== TTC27 (Tetratricopeptide repeat protein 27) in Homo sapiens [Q6P3X3] (entries 1 to 238 of 477) ==

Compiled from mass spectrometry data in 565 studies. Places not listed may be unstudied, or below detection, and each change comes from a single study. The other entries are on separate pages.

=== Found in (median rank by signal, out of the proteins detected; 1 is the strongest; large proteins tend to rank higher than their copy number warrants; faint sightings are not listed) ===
- soleus muscle: no. 850 of 5800 (1 study)
- cultured breast cell line: no. 1000 of 6900 (1 study)
- blood platelets: no. 770 of 3700 (2 studies, 590 to 950)
- OCI-Ly1 cells: no. 1300 of 7900 (1 study)
- THP-1 macrophages (Homo sapiens with Vaccinia virus): no. 1300 of 7200 (1 study)
- low-grade serous ovarian cancer cells: no. 930 of 3400 (1 study)
- bone marrow mesenchymal stem cells: no. 1400 of 7100 (1 study)
- liver sinusoidal endothelial cells: no. 1300 of 6800 (1 study)
- foreskin fibroblasts: no. 1400 of 7200 (1 study)
- giant cell tumor of bone cells: no. 1500 of 7000 (1 study)
- EGI-1 cells: no. 1400 of 5800 (1 study)
- embryoid bodies: no. 1500 of 7200 (1 study)
- patient-derived tumoroids: no. 1500 of 6600 (1 study)
- osteosarcoma cells: no. 1600 of 7100 (1 study)
- HFFF2 cells (Homo sapiens with Human betaherpesvirus 5): no. 1600 of 6800 (1 study)
- ovarian clear cell carcinoma cells: no. 1600 of 6100 (1 study)
- KBM-7 cells: no. 1800 of 7500 (1 study)
- osteoblasts: no. 1800 of 7100 (1 study)
- platelets: no. 1300 of 3300 (4 studies, 1200 to 1400)
- stem cell-derived cerebral organoids: no. 1600 of 5600 (1 study)
- A549 cells (Homo sapiens with Simian adenovirus Y25 with Severe acute respiratory syndrome coronavirus 2): no. 1800 of 6400 (1 study)
- HEL cells: no. 1600 of 5500 (1 study)
- U1 cells (Homo sapiens with Human immunodeficiency virus 1): no. 1800 of 6400 (1 study)
- NALM-6 cells: no. 2000 of 8100 (1 study)
- K562 cells: no. 1800 of 6000 (22 studies, middle half 1400 to 2300)
- coronary artery smooth muscle cells: no. 1300 of 3400 (1 study)
- DAOY cells: no. 1800 of 5900 (2 studies, 1200 to 2300)
- Caco-2 cells: no. 1900 of 6800 (3 studies, 1200 to 2900)
- prostate tumor orthograft (Homo sapiens with Mus musculus): no. 1300 of 3100 (1 study)
- testis: no. 1800 of 5700 (1 study)
- NCI-H1568 cells: no. 2000 of 7200 (1 study)
- urothelial cells: no. 2100 of 7500 (1 study)
- HT-1080 cells: no. 2300 of 8500 (2 studies, 2100 to 2500)
- HFFF2 cells: no. 2000 of 6700 (1 study)
- urothelial cells (Homo sapiens with BK polyomavirus): no. 2100 of 7500 (1 study)
- HCCLM3 cells: no. 1900 of 5800 (1 study)
- kidney tubular epithelial cells: no. 2500 of 9200 (1 study)
- LNCaP AI cells: no. 2200 of 6700 (1 study)
- A549 cells (Homo sapiens with Influenza B virus): no. 1900 of 5300 (1 study)
- K029A cells: no. 2200 of 6600 (1 study)
- T-ALL cells: no. 2400 of 7500 (1 study)
- U937 cells: no. 2100 of 5800 (5 studies, 1800 to 2600)
- A549-hACE2 cells (Homo sapiens with Severe acute respiratory syndrome coronavirus 2): no. 2300 of 6700 (1 study)
- T cells: no. 1800 of 4400 (3 studies, 1700 to 3400)
- MOLT-4 cells: no. 2100 of 5600 (2 studies, 1800 to 2300)
- HMy2.C1R cells: no. 2400 of 7700 (1 study)
- TIG-3 cells: no. 2300 of 6700 (1 study)
- HL-60 cells: no. 2100 of 5500 (4 studies, 1400 to 2500)
- A549-hACE2 cells: no. 2300 of 6700 (1 study)
- MelJuSo cells: no. 2300 of 6700 (1 study)
- sperm: no. 2000 of 5000 (4 studies, 1900 to 2400)
- bladder cancer cell lines: no. 2000 of 4900 (1 study)
- Kasumi-1 cells: no. 2000 of 4500 (3 studies, 1200 to 2700)
- trophoblast stem cells: no. 2100 of 5200 (2 studies, 1700 to 2500)
- pelvis bone marrow: no. 2200 of 5500 (1 study)
- embryonic stem cells: no. 2600 of 8100 (4 studies, 1800 to 3900)
- trophectoderm-like cells: no. 2700 of 8600 (1 study)
- H460 cells: no. 2400 of 6500 (1 study)
- HPAC cells: no. 2300 of 6100 (1 study)
- mesenchymal stem cells: no. 2500 of 6900 (2 studies, 1500 to 3500)
- HAP1 cells: no. 2500 of 7100 (11 studies, middle half 1900 to 3100)
- SK-MEL-147 cells: no. 2700 of 8000 (1 study)
- U2OS cells: no. 2400 of 6700 (12 studies, middle half 2000 to 3100)
- A549 cells (Homo sapiens with Influenza A virus): no. 2500 of 7100 (4 studies, 600 to 3500)
- RKO cells: no. 2500 of 6500 (6 studies, 670 to 3300)
- OV81.2 cells: no. 2600 of 7200 (1 study)
- Patu-T cells: no. 1600 of 2800 (1 study)
- fibroblasts (Homo sapiens with Murine respirovirus): no. 2600 of 7300 (1 study)
- THP-1 macrophages: no. 2400 of 6300 (2 studies, 1200 to 3700)
- RC-K8 cells: no. 2700 of 7800 (1 study)
- A673 cells: no. 2400 of 5900 (2 studies, 1800 to 3000)
- JeKo-1 cells: no. 2300 of 5500 (1 study)
- BLM cells: no. 2700 of 7700 (1 study)
- HaCaT cells (Homo sapiens with Human alphaherpesvirus 1): no. 2400 of 5800 (1 study)
- DU145 cells: no. 2500 of 6200 (2 studies, 1700 to 3300)
- JJN-3 cells: no. 2900 of 8400 (1 study)
- SK-MEL-28 cells: no. 3300 of 11000 (1 study)
- SW620 cells: no. 2600 of 6700 (4 studies, 2000 to 3700)
- MCF10A cells: no. 2700 of 7200 (5 studies, 2500 to 4000)
- SNU-C5 cells (Homo sapiens with Escherichia coli): no. 3000 of 9100 (1 study)
- Mast97 cells: no. 3000 of 8700 (1 study)
- iPSC-derived astrocytes (Homo sapiens with JC polyomavirus): no. 2800 of 7600 (1 study)
- A-498 cells: no. 2300 of 5300 (2 studies, 2200 to 2400)
- A375R cells: no. 2400 of 5600 (1 study)
- MAST109 cells: no. 3000 of 8700 (1 study)
- H9 embryonic stem cells: no. 2200 of 4600 (1 study)
- SW1463 cells: no. 3000 of 8600 (1 study)
- UM-UC-3 cells: no. 2300 of 5200 (1 study)
- OE33 cells: no. 2400 of 5500 (1 study)
- 1BR3-hTERT cells: no. 2800 of 7400 (1 study)
- placenta barrier model: no. 2700 of 7000 (1 study)
- Flp-In 293 cells: no. 2900 of 7700 (1 study)
- A1847 cells: no. 2200 of 4400 (1 study)
- vertebra bone marrow: no. 2400 of 5400 (1 study)
- TEX cells: no. 2700 of 6800 (1 study)
- LM2 cells: no. 2800 of 7400 (1 study)
- pluripotent stem cells: no. 2500 of 5600 (1 study)
- GSC456 glioblastoma stem cells: no. 2800 of 7000 (1 study)
- Caki-1 cells: no. 1900 of 3400 (1 study)
- NCI-H1975 cells: no. 3000 of 7900 (1 study)
- HCT116 cells: no. 2600 of 6100 (22 studies, middle half 2000 to 3000)
- SNU-C5 cells: no. 3000 of 8000 (1 study)
- low-grade serous ovarian carcinoma cell lines: no. 2500 of 5500 (1 study)
- LPS141 cells: no. 2800 of 6600 (1 study)
- RS4;11 cells: no. 2600 of 5800 (1 study)
- KCNR cells: no. 3200 of 8700 (1 study)
- HFFF-TERT fibroblasts: no. 2800 of 6900 (2 studies, 2600 to 3100)
- PC-3 cells: no. 2900 of 7200 (6 studies, 2400 to 3500)
- Ramos cells: no. 2800 of 6600 (3 studies, 2300 to 3300)
- RCC4 cells: no. 2700 of 6300 (1 study)
- MCF-7 cells: no. 3000 of 7600 (12 studies, middle half 2600 to 3700)
- HCT-15 cells: no. 2500 of 5400 (1 study)
- KM12SM cells: no. 2800 of 6700 (1 study)
- iPS cells: no. 2900 of 7100 (2 studies, 2600 to 3200)
- colorectal cancer organoids: no. 2800 of 6300 (2 studies, 1700 to 3800)
- A549 cells: no. 2900 of 6900 (21 studies, middle half 2400 to 3300)
- HFFF-TERT fibroblasts (Homo sapiens with Vaccinia virus): no. 2900 of 6900 (2 studies, 2700 to 3100)
- renal proximal tubular epithelial cells (Homo sapiens with BK polyomavirus): no. 3000 of 7500 (1 study)
- induced pluripotent stem cells: no. 3100 of 7700 (14 studies, middle half 2500 to 3200)
- A549-ACE2 cells (Homo sapiens with Severe acute respiratory syndrome coronavirus 2): no. 2600 of 5700 (3 studies, 2000 to 3600)
- HEL92.1.7 cells: no. 2700 of 5800 (1 study)
- LS180 cells: no. 3700 of 11000 (1 study)
- iPSC-derived endothelial cells: no. 2900 of 6700 (1 study)
- A2780 cells: no. 3100 of 7600 (2 studies, 2800 to 3400)
- PLB-985 cells: no. 2700 of 5900 (1 study)
- OCI-AML5 cells: no. 2700 of 5900 (1 study)
- HEK293T cells: no. 2900 of 6700 (24 studies, middle half 2600 to 3300)
- hematopoietic stem cells: no. 2100 of 3500 (1 study)
- VCaP cells: no. 3000 of 7100 (1 study)
- SIG-M5 cells: no. 2700 of 5800 (1 study)
- HUVEC: no. 2900 of 6500 (5 studies, 1800 to 4600)
- cultured cancer cells: no. 3200 of 8300 (1 study)
- peripheral blood mononuclear cells: no. 2900 of 6500 (2 studies, 1500 to 4200)
- Calu-3 cells (Homo sapiens with Severe acute respiratory syndrome coronavirus 2): no. 3100 of 7400 (4 studies, 2600 to 4100)
- CCRF-CEM cells: no. 2100 of 3600 (1 study)
- OVCAR-8 cells: no. 2800 of 6300 (2 studies, 2200 to 3500)
- MEL202 R625G-DEG cells: no. 3200 of 7900 (1 study)
- renal proximal tubular epithelial cells: no. 3100 of 7500 (1 study)
- Huh7 cells (Homo sapiens with MERS coronavirus): no. 3000 of 6900 (1 study)
- HFFF-TERT fibroblasts (Homo sapiens with Human betaherpesvirus 5): no. 3000 of 7000 (2 studies, 2700 to 3300)
- A549 cells (Homo sapiens with Human adenovirus C serotype 5): no. 2700 of 5600 (1 study)
- HEK293 cells: no. 3000 of 7100 (28 studies, middle half 2600 to 3600)
- peripheral blood leukocytes: no. 2300 of 4100 (1 study)
- EBC-1 cells: no. 3100 of 7100 (1 study)
- A549-ACE2 cells: no. 2700 of 5700 (3 studies, 2100 to 3300)
- hTERT RPE-1 cells: no. 3200 of 7800 (2 studies, 2100 to 4300)
- SEM cells: no. 3300 of 8100 (1 study)
- tumor pericytes: no. 2700 of 5600 (1 study)
- SK-BR-3 cells: no. 2400 of 4400 (2 studies, 1500 to 3400)
- BT-549 cells: no. 3200 of 7500 (1 study)
- SH-SY5Y cells: no. 3200 of 7500 (11 studies, middle half 2900 to 3500)
- intermediate monocytes: no. 2400 of 4100 (1 study)
- AC16 cells: no. 3000 of 6500 (2 studies, 2400 to 3600)
- Jurkat cells: no. 3000 of 6700 (10 studies, middle half 2900 to 3300)
- VL-17A cells: no. 2900 of 6100 (1 study)
- fibroblasts (Homo sapiens with human cytomegalovirus): no. 3000 of 6600 (1 study)
- MIA PaCa-2 cells: no. 2900 of 6100 (8 studies, middle half 2700 to 3200)
- SKM-1 cells: no. 2900 of 6000 (1 study)
- cancer cell lines: no. 3100 of 6900 (2 studies, 2500 to 3700)
- 92-1 cells: no. 2000 of 2900 (1 study)
- PEER cells: no. 2200 of 3400 (1 study)
- LS1034 cells: no. 3300 of 7900 (1 study)
- HepG2 cells: no. 3100 of 6700 (17 studies, middle half 2700 to 3600)
- Caco-2 cells (Homo sapiens with Severe acute respiratory syndrome coronavirus 2): no. 3000 of 6300 (2 studies, 2900 to 3100)
- Huh1 cells: no. 2900 of 5900 (2 studies, 2600 to 3200)
- CHME3 cells: no. 2300 of 3800 (1 study)
- IMR-90 cells: no. 3300 of 7500 (1 study)
- fibroblasts: no. 3200 of 7300 (3 studies, 2700 to 4300)
- SCaBER cells: no. 2800 of 5400 (1 study)
- MM.1S cells: no. 3100 of 6800 (5 studies, 1300 to 3600)
- Caki-2 cells: no. 2200 of 3300 (1 study)
- skin: no. 2800 of 5200 (1 study)
- ARPE-19 cells: no. 3100 of 6600 (2 studies, 3000 to 3200)
- MOLM-13 cells: no. 2700 of 4800 (4 studies, 1600 to 3100)
- HaCaT cells: no. 3500 of 8400 (3 studies, 2400 to 3700)
- UT-7 cells: no. 2900 of 5900 (1 study)
- RPE1 cells: no. 2700 of 5100 (2 studies, 2400 to 3100)
- skin fibroblasts: no. 2900 of 5700 (3 studies, 2300 to 4200)
- PSN1 cells: no. 3600 of 8900 (1 study)
- MDA-MB-468 cells: no. 3500 of 8200 (2 studies)
- lymphoma cell lines: no. 3700 of 9100 (1 study)
- umbilical vein endothelial cells: no. 3000 of 5900 (3 studies, 2900 to 4100)
- dermal microvascular endothelial cells: no. 3200 of 6700 (2 studies, 1600 to 4800)
- HEK293T cells (Homo sapiens with Severe acute respiratory syndrome coronavirus 2): no. 2800 of 5200 (1 study)
- MDA-MB-231-LM2 cells: no. 2900 of 5600 (1 study)
- DLD-1 cells: no. 2900 of 5600 (6 studies, 1600 to 4200)
- MEG-01 cells: no. 3300 of 7400 (1 study)
- U-87 MG cells: no. 3500 of 7900 (2 studies, 3000 to 4000)
- Panc-1 cells: no. 3200 of 6600 (5 studies, 2500 to 3600)
- T2 cells: no. 2700 of 4700 (1 study)
- H1299 cells: no. 3400 of 7500 (2 studies, 3300 to 3500)
- ACHN cells: no. 2300 of 3400 (1 study)
- A431 cells: no. 3500 of 8000 (2 studies, 2200 to 4800)
- endothelial colony forming cells: no. 3600 of 8300 (1 study)
- melanoma: no. 3400 of 7400 (2 studies, 2900 to 3800)
- MDA-MB-231 cells: no. 3000 of 5900 (18 studies, middle half 2400 to 3700)
- MRC-5 cells (Homo sapiens with Simian adenovirus Y25 with Severe acute respiratory syndrome coronavirus 2): no. 3000 of 5900 (1 study)
- Burkitt lymphoma tumor: no. 2700 of 4900 (1 study)
- SD-1 cells: no. 3000 of 5700 (1 study)
- Hs 578T cells: no. 2900 of 5500 (1 study)
- AML cells: no. 3100 of 6200 (2 studies, 2200 to 4000)
- PL-21 cells: no. 3000 of 5700 (1 study)
- iPSC-derived cardiac cells: no. 3300 of 6800 (1 study)
- OCI-AML3 cells: no. 2900 of 5200 (2 studies, 2700 to 3000)
- SW480 and SW620 cells: no. 2400 of 3700 (1 study)
- AsPC-1 cells: no. 2900 of 5300 (2 studies, 2400 to 3500)
- KM12C cells: no. 3300 of 6800 (1 study)
- HPNE cells: no. 2800 of 4900 (1 study)
- HT-29 cells: no. 3500 of 7500 (5 studies, 1800 to 5300)
- imBMEP-A cells: no. 2400 of 3500 (1 study)
- A431/CCKBR cells: no. 2400 of 3500 (1 study)
- MRC-5 cells: no. 2800 of 4700 (2 studies, 2400 to 3300)
- synovial membrane: no. 3400 of 7000 (1 study)
- SKOV3-IP1 cells: no. 3300 of 6300 (1 study)
- peripheral blood leukemia cells: no. 3100 of 5800 (1 study)
- A375 cells: no. 3200 of 6200 (10 studies, middle half 3100 to 3400)
- mammary xenograft tumor (Homo sapiens with Mus musculus): no. 3700 of 8100 (1 study)
- cerebral organoids: no. 3400 of 6800 (3 studies, 3200 to 4100)
- U251 cells: no. 3400 of 6600 (2 studies, 3300 to 3400)
- N/TERT keratinocytes: no. 2800 of 4700 (1 study)
- dermal lymphatic endothelial cells: no. 2800 of 4600 (1 study)
- LX-2 cells: no. 3500 of 7300 (2 studies, 2600 to 4500)
- NCI-H2030 cells: no. 3100 of 5600 (2 studies, 2800 to 3400)
- iPSC-derived cardiomyocyte differentiation culture: no. 2700 of 4400 (1 study)
- SCC13 cells: no. 2800 of 4400 (1 study)
- LS174T cells: no. 3200 of 6000 (1 study)
- SW480 cells: no. 3700 of 7900 (5 studies, 2400 to 4200)
- neuroblastoma cells: no. 2600 of 3800 (1 study)
- SK-MEL-2 cells: no. 3400 of 6600 (1 study)
- EOL-1 cells: no. 3200 of 5900 (1 study)
- GAMG cells: no. 3500 of 7000 (2 studies, 3400 to 3600)
- THP-1 cells: no. 3300 of 6100 (7 studies, 1400 to 3800)
- mammary epithelial and breast cancer cell lines: no. 2800 of 4300 (1 study)
- 293T cells (Homo sapiens with Severe acute respiratory syndrome coronavirus 2): no. 3700 of 7600 (1 study)
- iPSC-derived astrocytes: no. 3500 of 6900 (3 studies, 3300 to 3700)
- HEK293 Flp-In cells: no. 3900 of 8400 (1 study)
- LM3 cells: no. 3100 of 5300 (1 study)
- 22Rv1 cells: no. 3400 of 6300 (4 studies, 1600 to 4200)